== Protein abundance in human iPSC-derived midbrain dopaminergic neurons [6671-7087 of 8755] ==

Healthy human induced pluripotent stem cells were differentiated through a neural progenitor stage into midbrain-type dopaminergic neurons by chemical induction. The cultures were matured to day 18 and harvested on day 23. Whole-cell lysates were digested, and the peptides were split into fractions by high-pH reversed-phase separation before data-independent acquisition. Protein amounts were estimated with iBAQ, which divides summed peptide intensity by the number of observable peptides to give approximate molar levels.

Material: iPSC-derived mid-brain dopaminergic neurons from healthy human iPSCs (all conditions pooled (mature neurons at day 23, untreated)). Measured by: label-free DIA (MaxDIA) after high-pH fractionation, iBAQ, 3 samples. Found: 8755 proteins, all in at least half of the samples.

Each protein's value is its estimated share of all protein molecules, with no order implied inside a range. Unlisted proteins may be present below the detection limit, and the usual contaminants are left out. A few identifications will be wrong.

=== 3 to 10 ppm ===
* ABL1, Tyrosine-protein kinase ABL1
* ACD, Adrenocortical dysplasia protein homolog
* ADAM17, Disintegrin and metalloproteinase domain-containing protein 17
* ADAM22, Disintegrin and metalloproteinase domain-containing protein 22
* ADCK1, AarF domain-containing protein kinase 1
* ADCK5, Uncharacterized aarF domain-containing protein kinase 5
* ADCY3, Adenylate cyclase type 3
* ADCY7, Adenylate cyclase type 7
* ADGRL2, Adhesion G protein-coupled receptor L2
* ADGRV1, Adhesion G-protein coupled receptor V1
* ADSS1, Adenylosuccinate synthetase isozyme 1
* AFG1L, AFG1-like ATPase
* AKAP7, A-kinase anchor protein 7 isoform gamma
* ALG13, UDP-N-acetylglucosamine transferase subunit ALG13
* ALG14, UDP-N-acetylglucosamine transferase subunit ALG14
* ALG6, Dolichyl pyrophosphate Man9GlcNAc2 alpha-1,3-glucosyltransferase
* ALKBH5, RNA demethylase ALKBH5
* ANGPTL2, Angiopoietin-related protein 2
* ANKH, Mineralization regulator ANKH
* ANKHD1, Ankyrin repeat and KH domain-containing protein 1
* ANKIB1, Ankyrin repeat and IBR domain-containing protein 1
* ANKRD16, Ankyrin repeat domain-containing protein 16
* ANKRD40, Ankyrin repeat domain-containing protein 40
* ANKS3, Ankyrin repeat and SAM domain-containing protein 3
* ANXA4, Annexin A4
* ANXA9, Annexin A9
* AP5S1, AP-5 complex subunit sigma-1
* ARFRP1, ADP-ribosylation factor-related protein 1
* ARIH2, E3 ubiquitin-protein ligase ARIH2
* ARMC5, Armadillo repeat-containing protein 5
* ARSD, Arylsulfatase D
* ASAP3, Arf-GAP with SH3 domain, ANK repeat and PH domain-containing protein 3
* ASB7, Ankyrin repeat and SOCS box protein 7
* ASPHD1, Aspartate beta-hydroxylase domain-containing protein 1
* ASPHD2, Aspartate beta-hydroxylase domain-containing protein 2
* ATP13A3, Polyamine-transporting ATPase 13A3
* ATP2A3, Sarcoplasmic/endoplasmic reticulum calcium ATPase 3
* ATP2B2, Plasma membrane calcium-transporting ATPase 2
* ATP6V1E2, V-type proton ATPase subunit E 2
* ATP6V1G2, V-type proton ATPase subunit G 2
* B3GAT2, Galactosylgalactosylxylosylprotein 3-beta-glucuronosyltransferase 2
* BCAP29, B-cell receptor-associated protein 29
* BEND7, BEN domain-containing protein 7
* BLOC1S3, Biogenesis of lysosome-related organelles complex 1 subunit 3
* BLOC1S5, Biogenesis of lysosome-related organelles complex 1 subunit 5
* BLZF1, Golgin-45
* BSN, Protein bassoon
* BUD13, BUD13 homolog
* C1orf43, Protein C1orf43
* C22orf42, Uncharacterized protein C22orf42
* C9orf78, Splicing factor C9orf78
* CAMK2N2, Calcium/calmodulin-dependent protein kinase II inhibitor 2
* CARMIL1, F-actin-uncapping protein LRRC16A
* CC2D1B, Coiled-coil and C2 domain-containing protein 1B
* CCDC137, Coiled-coil domain-containing protein 137
* CCDC186, Coiled-coil domain-containing protein 186
* CCDC81, Coiled-coil domain-containing protein 81
* CCDC9, Coiled-coil domain-containing protein 9
* CCNC, Cyclin-C
* CDH13, Cadherin-13
* CDH4, Cadherin-4
* CDK14, Cyclin-dependent kinase 14
* CDR2L, Cerebellar degeneration-related protein 2-like
* CDYL, Chromodomain Y-like protein
* CENPF, Centromere protein F
* CEP152, Centrosomal protein of 152 kDa
* CEP57, Centrosomal protein of 57 kDa
* CERK, Ceramide kinase
* CHD9, Chromodomain-helicase-DNA-binding protein 9
* CHEK2, Serine/threonine-protein kinase Chk2
* CHN2, Beta-chimaerin
* CHPF2, Chondroitin sulfate glucuronyltransferase
* CHST6/CHST5, Carbohydrate sulfotransferase 6
* CLASRP, CLK4-associating serine/arginine rich protein
* CLK3, Dual specificity protein kinase CLK3
* CLMN, Calmin
* CLN3, Battenin
* CLN6, Ceroid-lipofuscinosis neuronal protein 6
* COL1A1, Collagen alpha-1(I) chain
* COPRS, Coordinator of PRMT5 and differentiation stimulator
* COX10, Protoheme IX farnesyltransferase, mitochondrial
* CPEB3, Cytoplasmic polyadenylation element-binding protein 3
* CPTP, Ceramide-1-phosphate transfer protein
* CRISPLD1, Cysteine-rich secretory protein LCCL domain-containing 1
* CROT, Peroxisomal carnitine O-octanoyltransferase
* CRTC3, CREB-regulated transcription coactivator 3
* CSDC2, Cold shock domain-containing protein C2
* CTDSPL2, CTD small phosphatase-like protein 2
* CTU1, Cytoplasmic tRNA 2-thiolation protein 1
* CUSTOS, Protein CUSTOS
* CYTH2, Cytohesin-2
* DAGLA, Diacylglycerol lipase-alpha
* DDX39A, ATP-dependent RNA helicase DDX39A
* DENND11, DENN domain-containing protein 11
* DFFB, DNA fragmentation factor subunit beta
* DGKA, Diacylglycerol kinase alpha
* DIO3, Thyroxine 5-deiodinase
* DIPK1B, Divergent protein kinase domain 1B
* DISP2, Protein dispatched homolog 2
* DMAC1, Distal membrane-arm assembly complex protein 1
* DNAJB4, DnaJ homolog subfamily B member 4
* DNAJC16, DnaJ homolog subfamily C member 16
* DPP8, Dipeptidyl peptidase 8
* DTNA, Dystrobrevin alpha
* DUSP22, Dual specificity protein phosphatase 22
* EEIG2, EEIG family member 2
* EHMT1, Histone-lysine N-methyltransferase EHMT1
* ELF2, ETS-related transcription factor Elf-2
* ENOSF1, Mitochondrial enolase superfamily member 1
* EPHA2, Ephrin type-A receptor 2
* EPHA7, Ephrin type-A receptor 7
* ERBB2, Receptor tyrosine-protein kinase erbB-2
* ERCC4, DNA repair endonuclease XPF
* ERCC6, DNA excision repair protein ERCC-6
* ERI1, 3'-5' exoribonuclease 1
* ESS2, Splicing factor ESS-2 homolog
* FAAP100, Fanconi anemia core complex-associated protein 100
* FAM200C, Protein FAM200C
* FAM219A, Protein FAM219A
* FAM53B, Protein FAM53B
* FAM8A1, Protein FAM8A1
* FAR2, Fatty acyl-CoA reductase 2
* FAT1, Protocadherin Fat 1
* FBRSL1, Fibrosin-1-like protein
* FBXL7, F-box/LRR-repeat protein 7
* FBXO38, F-box only protein 38
* FBXO41, F-box only protein 41
* FEV, Protein FEV
* FGFR1, Fibroblast growth factor receptor 1
* FGFR1OP2, FGFR1 oncogene partner 2
* FHIT, Bis(5'-adenosyl)-triphosphatase
* FHOD3, FH1/FH2 domain-containing protein 3
* FOLH1/FOLH1B, Glutamate carboxypeptidase 2
* FRMPD3, FERM and PDZ domain-containing protein 3
* FSTL4, Follistatin-related protein 4
* GABRG2, Gamma-aminobutyric acid receptor subunit gamma-3
* GASK1B, Golgi-associated kinase 1B
* GEMIN4, Gem-associated protein 4
* GEMIN6, Gem-associated protein 6
* GLB1L2, Beta-galactosidase-1-like protein 2
* GNAL, Guanine nucleotide-binding protein G(olf) subunit alpha
* GOLIM4, Golgi integral membrane protein 4
* GORASP1, Golgi reassembly-stacking protein 1
* GPATCH2, G patch domain-containing protein 2
* GRK6, G protein-coupled receptor kinase 6
* GRM8, Metabotropic glutamate receptor 8
* GTF2H4, General transcription factor IIH subunit 4
* HAGHL, Hydroxyacylglutathione hydrolase-like protein
* HAPSTR1, HUWE1-associated protein modifying stress responses 1
* HAUS1, HAUS augmin-like complex subunit 1
* HAUS4, HAUS augmin-like complex subunit 4
* HAUS5, HAUS augmin-like complex subunit 5
* HELZ, Probable helicase with zinc finger domain
* HERC3, Probable E3 ubiquitin-protein ligase HERC3
* HERPUD2, Homocysteine-responsive endoplasmic reticulum-resident ubiquitin-like domain member 2 protein
* HMG20B, SWI/SNF-related matrix-associated actin-dependent regulator of chromatin subfamily E member 1-related
* HMGCLL1, 3-hydroxy-3-methylglutaryl-CoA lyase, cytoplasmic
* HSPA1L, Heat shock 70 kDa protein 1-like
* ICA1L, Islet cell autoantigen 1-like protein
* IFT172, Intraflagellar transport protein 172 homolog
* IGFBPL1, Insulin-like growth factor-binding protein-like 1
* IGSF9, Protein turtle homolog A
* INO80B, INO80 complex subunit B
* INPP5E, Phosphatidylinositol polyphosphate 5-phosphatase type IV
* INTS7, Integrator complex subunit 7
* IQSEC3, IQ motif and SEC7 domain-containing protein 3
* IRAK4, Interleukin-1 receptor-associated kinase 4
* IRF2, Interferon regulatory factor 2
* IRS2, Insulin receptor substrate 2
* ITGA3, Integrin alpha-3
* ITGA5, Integrin alpha-5
* ITPKC, Inositol-trisphosphate 3-kinase C
* ITPRIP, Inositol 1,4,5-trisphosphate receptor-interacting protein
* JMY, Junction-mediating and -regulatory protein
* JUNB, Transcription factor JunB
* KBTBD7, Kelch repeat and BTB domain-containing protein 7
* KCTD2, BTB/POZ domain-containing protein KCTD2
* KCTD7, BTB/POZ domain-containing protein KCTD7
* KDELR2, ER lumen protein-retaining receptor 2
* KDM5C, Lysine-specific demethylase 5C
* KDM6A, Lysine-specific demethylase 6A
* KIAA1958, Uncharacterized protein KIAA1958
* KIFC2, Kinesin-like protein KIFC2
* KIFC3, Kinesin-like protein KIFC3
* KIN, DNA/RNA-binding protein KIN17
* KLHDC3, Kelch domain-containing protein 3
* KLHL11, Kelch-like protein 11
* KLHL13, Kelch-like protein 13
* KLHL20, Kelch-like protein 20
* KLHL25, Kelch-like protein 25
* L3HYPDH, Trans-3-hydroxy-L-proline dehydratase
* LAMA5, Laminin subunit alpha-5
* LARP4, La-related protein 4
* LCOR, Ligand-dependent corepressor
* LDOC1, Protein LDOC1
* LENG8, Leukocyte receptor cluster member 8
* LGALS1, Galectin-1
* LGMN, Legumain
* LGR4, Leucine-rich repeat-containing G-protein coupled receptor 4
* LIFR, Leukemia inhibitory factor receptor
* LIG1, DNA ligase 1
* LMF1, Lipase maturation factor 1
* LRP6, Low-density lipoprotein receptor-related protein 6
* LRRC41, Leucine-rich repeat-containing protein 41
* LRRTM3, Leucine-rich repeat transmembrane neuronal protein 3
* LTV1, Protein LTV1 homolog
* MAP4K3, Mitogen-activated protein kinase kinase kinase kinase 3
* MARCHF6, E3 ubiquitin-protein ligase MARCHF6
* MATCAP1, Microtubule-associated tyrosine carboxypeptidase 1
* MAZ, Myc-associated zinc finger protein
* MCAT, Malonyl-CoA-acyl carrier protein transacylase, mitochondrial
* MDGA2, MAM domain-containing glycosylphosphatidylinositol anchor protein 2
* MED6, Mediator of RNA polymerase II transcription subunit 6
* MFHAS1, Malignant fibrous histiocytoma-amplified sequence 1
* MFSD8, Major facilitator superfamily domain-containing protein 8
* MGAT5B, Alpha-1,6-mannosylglycoprotein 6-beta-N-acetylglucosaminyltransferase B
* MIB2, E3 ubiquitin-protein ligase MIB2
* MID1IP1, Mid1-interacting protein 1
* MIDEAS, Mitotic deacetylase-associated SANT domain protein
* MIDN, Midnolin
* MITD1, MIT domain-containing protein 1
* MKI67, Proliferation marker protein Ki-67
* MKLN1, Muskelin
* MN1, Transcriptional activator MN1
* MOB3A, MOB kinase activator 3A
* MRC2, C-type mannose receptor 2
* MRPL30, Large ribosomal subunit protein uL30m
* MSL2, E3 ubiquitin-protein ligase MSL2
* MTARC1, Mitochondrial amidoxime-reducing component 1
* MTERF1, Transcription termination factor 1, mitochondrial
* MTIF3, Translation initiation factor IF-3, mitochondrial
* MTM1, Myotubularin
* MVB12B, Multivesicular body subunit 12B
* N4BP2, NEDD4-binding protein 2
* NABP2, SOSS complex subunit B1
* NAP1L2, Nucleosome assembly protein 1-like 2
* NCKAP5L, Nck-associated protein 5-like
* NCOA3, Nuclear receptor coactivator 3
* NCOR2, Nuclear receptor corepressor 2
* NDFIP1, NEDD4 family-interacting protein 1
* NDOR1, NADPH-dependent diflavin oxidoreductase 1
* NEK4, Serine/threonine-protein kinase Nek4
* NEU1, Sialidase-1
* NMNAT2, Nicotinamide/nicotinic acid mononucleotide adenylyltransferase 2
* NMRK1, Nicotinamide riboside kinase 1
* NOC4L, Nucleolar complex protein 4 homolog
* NOL6, Nucleolar protein 6
* NPAT, Protein NPAT
* NPTX2, Neuronal pentraxin-2
* NRGN, Neurogranin
* NSUN4, 5-cytosine rRNA methyltransferase NSUN4
* NUP42, Nucleoporin NUP42
* NXT1, NTF2-related export protein 1
* OCIAD2, OCIA domain-containing protein 2
* OGFOD3, 2-oxoglutarate and iron-dependent oxygenase domain-containing protein 3
* ONECUT3, One cut domain family member 3
* PALM3, Paralemmin-3
* PALS1, Protein PALS1
* PANX2, Pannexin-2
* PAPOLG, Poly(A) polymerase gamma
* PCDH11X/PCDH11Y, Protocadherin-11 X-linked
* PCDHB10, Protocadherin beta-10
* PCMTD1, Protein-L-isoaspartate O-methyltransferase domain-containing protein 1
* PDE7A, High affinity 3',5'-cyclic-AMP phosphodiesterase 7A
* PDK2, [Pyruvate dehydrogenase (acetyl-transferring)] kinase isozyme 2, mitochondrial
* PDLIM7, PDZ and LIM domain protein 7
* PDRG1, p53 and DNA damage-regulated protein 1
* PDZRN4, PDZ domain-containing RING finger protein 4
* PEX10, Peroxisome biogenesis factor 10
* PEX12, Peroxisome assembly protein 12
* PEX13, Peroxisomal membrane protein PEX13
* PGAM2, Phosphoglycerate mutase 2
* PHF3, PHD finger protein 3
* PHLDB2, Pleckstrin homology-like domain family B member 2
* PHYH, Phytanoyl-CoA dioxygenase, peroxisomal
* PIBF1, Progesterone-induced-blocking factor 1
* PIK3R3, Phosphatidylinositol 3-kinase regulatory subunit gamma
* PLEKHM2, Pleckstrin homology domain-containing family M member 2
* PLVAP, Plasmalemma vesicle-associated protein
* PLXDC2, Plexin domain-containing protein 2
* PNO1, RNA-binding protein PNO1
* POLD1, DNA polymerase delta catalytic subunit
* POLD2, DNA polymerase delta subunit 2
* POLI, DNA polymerase iota
* POLRMT, DNA-directed RNA polymerase, mitochondrial
* POMT2, Protein O-mannosyl-transferase 2
* POU3F4, POU domain protein
* PPM1D, Protein phosphatase 1D
* PPP1R13B, Apoptosis-stimulating of p53 protein 1
* PPP2CB, Serine/threonine-protein phosphatase 2A catalytic subunit beta isoform
* PPP2R3A, Serine/threonine-protein phosphatase 2A regulatory subunit B'' subunit alpha
* PPP2R3C, Serine/threonine-protein phosphatase 2A regulatory subunit B'' subunit gamma
* PRICKLE1, Prickle-like protein 1
* PROSER1, Proline and serine-rich protein 1
* PRR12, Proline-rich protein 12
* PSD, PH and SEC7 domain-containing protein 1
* PSTK, L-seryl-tRNA(Sec) kinase
* PSTPIP2, Proline-serine-threonine phosphatase-interacting protein 2
* PTPRK, Receptor-type tyrosine-protein phosphatase kappa
* PTPRO, Receptor-type tyrosine-protein phosphatase O
* RAD17, Cell cycle checkpoint protein RAD17
* RALGPS1, Ras-specific guanine nucleotide-releasing factor RalGPS1
* RANBP17, Ran-binding protein 17
* RGS3, Regulator of G-protein signaling 3
* RGS6, Regulator of G-protein signaling 6
* RIC1, Guanine nucleotide exchange factor subunit RIC1
* RIMKLB, Beta-citrylglutamate synthase B
* RIPK4, Receptor-interacting serine/threonine-protein kinase 4
* RIT2, GTP-binding protein Rit2
* RNASEL, 2-5A-dependent ribonuclease
* RND2, Rho-related GTP-binding protein RhoN
* RNF169, E3 ubiquitin-protein ligase RNF169
* RRN3, RNA polymerase I-specific transcription initiation factor RRN3
* RRP7A, Ribosomal RNA-processing protein 7 homolog A
* RSAD1, Radical S-adenosyl methionine domain-containing protein 1, mitochondrial
* RTF2, Replication termination factor 2
* RTN2, Reticulon-2
* RXRA/RXRG, Retinoic acid receptor RXR-alpha
* SASH1, SAM and SH3 domain-containing protein 1
* SCML2, Sex comb on midleg-like protein 2
* SDHD, Succinate dehydrogenase [ubiquinone] cytochrome b small subunit, mitochondrial
* SEMA3A, Semaphorin-3A
* SEMA6A, Semaphorin-6A
* SESN1, Sestrin-1
* SESN3, Sestrin-3
* SFRP2, Secreted frizzled-related protein 2
* SH3BP2, SH3 domain-binding protein 2
* SHISA6, Protein shisa-6
* SLC17A8, Vesicular glutamate transporter 3
* SLC1A3, Excitatory amino acid transporter 1
* SLC20A1, Sodium-dependent phosphate transporter 1
* SLC20A2, Sodium-dependent phosphate transporter 2
* SLC22A23, Solute carrier family 22 member 23
* SLC25A28, Mitoferrin-2
* SLC25A52, Mitochondrial nicotinamide adenine dinucleotide transporter SLC25A52
* SLC38A9, Neutral amino acid transporter 9
* SLC6A9, Sodium- and chloride-dependent glycine transporter 1
* SNX10, Sorting nexin-10
* SNX7, Sorting nexin-7
* SOBP, Sine oculis-binding protein homolog
* SORCS2, VPS10 domain-containing receptor SorCS2
* SPA17, Sperm surface protein Sp17
* SPRY4, Protein sprouty homolog 4
* SRF, Serum response factor
* SS18, Protein SSXT
* SSC5D, Soluble scavenger receptor cysteine-rich domain-containing protein SSC5D
* ST8SIA4, CMP-N-acetylneuraminate-poly-alpha-2,8-sialyltransferase
* STAT6, Signal transducer and activator of transcription 6
* STRADB, STE20-related kinase adapter protein beta
* STRCP1/STRC, Putative stereocilin-like protein
* SUV39H2, Histone-lysine N-methyltransferase SUV39H2
* SYF2, Pre-mRNA-splicing factor SYF2
* TATDN2, 3'-5' RNA nuclease TATDN2
* TBKBP1, TANK-binding kinase 1-binding protein 1
* THPO, Thrombopoietin
* TIMM29, Mitochondrial import inner membrane translocase subunit Tim29
* TIMMDC1, Complex I assembly factor TIMMDC1, mitochondrial
* TLCD3A, TLC domain-containing protein 3A
* TMEM115, Transmembrane protein 115
* TMEM129, E3 ubiquitin-protein ligase TM129
* TMEM131L, Transmembrane protein 131-like
* TMEM14C, Transmembrane protein 14C
* TMEM181, Transmembrane protein 181
* TMEM219, Insulin-like growth factor-binding protein 3 receptor
* TMEM259, Membralin
* TMEM50A, Transmembrane protein 50A
* TMTC2, Protein O-mannosyl-transferase TMTC2
* TNRC18, Trinucleotide repeat-containing gene 18 protein
* TNRC6B, Trinucleotide repeat-containing gene 6B protein
* TOE1, Target of EGR1 protein 1
* TPRKB, EKC/KEOPS complex subunit TPRKB
* TRPC4AP, Short transient receptor potential channel 4-associated protein
* TSC22D2, TSC22 domain family protein 2
* TSPYL1, Testis-specific Y-encoded-like protein 1
* TTBK2, Tau-tubulin kinase 2
* TTC39B, Tetratricopeptide repeat protein 39B
* TTI2, TELO2-interacting protein 2
* TXNIP, Thioredoxin-interacting protein
* UBALD1, UBA-like domain-containing protein 1
* UBE2C, Ubiquitin-conjugating enzyme E2 C
* UBE2J1, Ubiquitin-conjugating enzyme E2 J1
* UBE3B, Ubiquitin-protein ligase E3B
* UGT1A4/UGT1A8/UGT1A10/…, UDP-glucuronosyltransferase 1A4
* UNC13A, Unc-13 homolog A
* USP13, Ubiquitin carboxyl-terminal hydrolase 13
* USP20, Ubiquitin carboxyl-terminal hydrolase 20
* USP30, Ubiquitin carboxyl-terminal hydrolase 30
* VANGL1, Vang-like protein 1
* VPS13D, Intermembrane lipid transfer protein VPS13D
* VPS72, Vacuolar protein sorting-associated protein 72 homolog
* WDHD1, WD repeat and HMG-box DNA-binding protein 1
* WIPI1, WD repeat domain phosphoinositide-interacting protein 1
* XPC, DNA repair protein complementing XP-C cells
* YBX3, Y-box-binding protein 3
* YIPF6, Protein YIPF6
* ZBTB17, Zinc finger and BTB domain-containing protein 17
* ZBTB37, Zinc finger and BTB domain-containing protein 37
* ZC3H10, Zinc finger CCCH domain-containing protein 10
* ZC3H13, Zinc finger CCCH domain-containing protein 13
* ZDHHC6, Palmitoyltransferase ZDHHC6
* ZDHHC8, Palmitoyltransferase ZDHHC8
* ZDHHC9, Palmitoyltransferase ZDHHC9
* ZFP30, Zinc finger protein 30 homolog
* ZMAT5, Zinc finger matrin-type protein 5
* ZMYND11, Zinc finger MYND domain-containing protein 11
* ZNF143, Zinc finger protein 143
* ZNF219, Zinc finger protein 219
* ZNF273, Zinc finger protein 273
* ZNF276, Zinc finger protein 276
* ZNF3, Zinc finger protein 3
* ZNF316, Zinc finger protein 316
* ZNF555, Zinc finger protein 555
* ZNF579, Zinc finger protein 579
* ZNF608, Zinc finger protein 608
* ZNF611/ZNF808, Zinc finger protein 611
* ZNF791, Zinc finger protein 791
* ZSWIM1, Zinc finger SWIM domain-containing protein 1